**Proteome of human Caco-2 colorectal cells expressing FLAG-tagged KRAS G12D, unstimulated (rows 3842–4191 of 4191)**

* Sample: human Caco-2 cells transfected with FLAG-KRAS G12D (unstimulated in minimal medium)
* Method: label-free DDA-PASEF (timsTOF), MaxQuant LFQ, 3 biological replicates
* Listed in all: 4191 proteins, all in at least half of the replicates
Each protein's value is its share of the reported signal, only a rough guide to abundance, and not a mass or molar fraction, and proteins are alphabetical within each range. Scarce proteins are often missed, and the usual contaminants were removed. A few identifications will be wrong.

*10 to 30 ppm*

* ABHD16A
* ADGRE5
* AFG2A
* AFTPH
* AGPAT2
* AIFM2
* AJUBA
* ALG11
* AMMECR1/AMMECR1L
* APAF1
* APOBEC3B
* ARHGAP4
* ARL2BP
* ARPP19
* ATG16L1
* ATPAF2
* BAG4
* BCKDK
* BCL7A/BCL7B
* BLOC1S3
* BUB1
* C19orf25
* CA2
* CACUL1
* CCDC9
* CCNA2
* CCNT1
* CDC42BPB
* CDC42EP4
* CDK13
* CDKAL1
* CEP131
* CEP170
* CIAO2A
* CLCC1
* CLTB
* CNOT2
* COBL
* COG6
* COMMD7
* COMMD9
* CPNE7
* CRELD2
* CRIPT
* CWC22
* CYBA
* DDHD2
* DFFB
* DHRS4
* DHX35
* DHX37
* DHX8
* DKK1
* DLG1
* DNTTIP1
* DOCK1
* DOCK5
* DOCK6
* DPM3
* EHMT1
* EI24
* EIF2AK4
* EMC4
* EPS8L3
* ERCC8
* ERLIN2
* F11R
* FAH
* FAIM
* FANCI
* FARP1
* FASTKD1
* FCHSD2
* FGFR4/FGFR2/FGFR1
* FHIP2A
* FNBP4
* FUT8
* GABARAPL2
* GCA
* GGA2
* GGA3
* GGPS1
* GOLGA1
* GOLT1B
* GPAT4
* GPATCH1
* GPATCH4
* GPATCH8
* GPD1L
* GPR107
* GSPT2
* HAAO
* HAX1
* HDHD3
* HEATR5A
* HOMER3
* IFRD1
* INO80C
* INTS1
* IRAK1
* IYD
* KIAA1143
* KLC3
* KNSTRN
* LAMTOR5
* LAS1L
* LPIN3
* LRCH4
* LRRC42
* MAP3K4
* MAP3K7
* MARK3
* MAVS
* ME3
* MED15
* MED17
* MED8
* METTL5
* MFN2
* MLST8
* MMP1
* MMP14
* MON2
* MPHOSPH6
* MRM2
* MRPL11
* MRPL21
* MRPL22
* MRPL3
* MRPL57
* MRTFB
* MSTO1
* MTMR1
* MYO5B
* MYO9B
* N4BP1
* N4BP2
* NACC1
* NAF1
* NCBP2
* NCSTN
* NDUFA10
* NDUFS8
* NEDD4
* NFRKB
* NHSL3
* NKIRAS2
* NME6
* NOL10
* NOL9
* NSUN4
* NT5C3B
* OCRL
* OTUD6B
* OXNAD1
* PBX1
* PCLAF
* PGAM5
* PHACTR2
* PHLDB2
* PMS1
* POLR3E
* POP4
* PPM1F
* PPP1R21
* PRKAR1B
* PRPF18
* PSMG4
* PTPN14
* RABL3
* RAD51
* RAI14
* RARS2
* RBBP6
* RIMBP3/RIMBP3B/RIMBP3C
* RPF2
* RRP7A
* RRP8
* RSBN1
* RUFY3
* SAPCD2
* SASS6
* SDE2
* SDR39U1
* SHC1
* SLC12A9
* SLC25A13
* SLC27A3
* SLC29A1
* SLC35F2
* SLC44A1
* SLC7A6OS
* SLU7
* SLX9
* SMARCAL1
* SMG1
* SPTBN2
* SPTY2D1
* SRI
* SRR
* SSH3
* STK11IP
* STRBP
* STX17
* TAF4
* TAF6
* TANGO6
* TAOK1
* TBC1D17
* TBC1D8B
* TCEAL4
* TFDP1
* THADA
* TLK1
* TM9SF1
* TMED5
* TMX4
* TOE1
* TOP2A
* TPRG1L
* TRABD
* TRADD
* TRIM26
* TUBGCP4
* UBQLN1
* UBR3
* USE1
* USP4
* VAMP7
* VARS2
* WDR59
* WFS1
* YTHDC2
* ZNF629
* ZNF638

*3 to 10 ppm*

* ABHD4
* ABHD6
* ABL2/ABL1
* ACAD11
* AHR
* APC
* APTX
* ARHGEF10
* ASPSCR1
* ATP6V0A2
* BCL9L
* CCNB2
* CERS4
* CGGBP1
* CHTF18
* COMMD10
* CPSF4
* CTTNBP2NL
* DBT
* DDB2
* DPY30
* DROSHA
* DTNBP1
* DVL2/DVL3
* EHMT2
* ERLEC1
* FMR1
* FOXO3
* FPGS
* GAB1
* GCC1
* GGA1
* GMNN
* GRB14
* GUF1
* HYPK
* IMPA1
* INPP4A
* INTS9
* IRS1
* KDELR2
* KIF1C
* KIFAP3
* KMT2D
* LAMC2
* LIG4
* LRRC20
* MAP3K3/MAP3K2
* MAP7D1
* MASTL
* MBLAC2
* MELK
* MOCS3
* MRPL19
* MRPL30
* MRPL47
* MTR
* NCKIPSD
* NOC2L
* NQO1
* NUF2
* ORC6
* OTUD5
* PHLDB1
* POLR3B
* PPP1R12C
* PUS3
* PWP2
* RABAC1
* RABEP2
* RAD23A
* RAD9A
* RBPMS
* RCOR3
* RELL1
* RIN1
* RPL22L1
* RRP9
* RSF1
* RUSF1
* SAP30
* SELENOO
* SENP6
* SIK2
* SLC25A6/SLC25A4
* SLC35D2
* SMAD4
* SORBS2
* SPRYD7
* SRBD1
* SYF2
* TBC1D10B
* TCF25
* THAP12
* TIMELESS
* TIMM8B
* TIPIN
* TRIP12
* TRUB1
* TTC13
* UBR1
* UTP14A
* WDR44
* ZFPM1
* ZNF22
* ZNF593
* ZNF609
* ZNHIT6

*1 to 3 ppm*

* DYRK1A/DYRK1B
* ESF1
* SCOC
* SHOC2
* SMG6

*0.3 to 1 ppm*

* C3
* MAX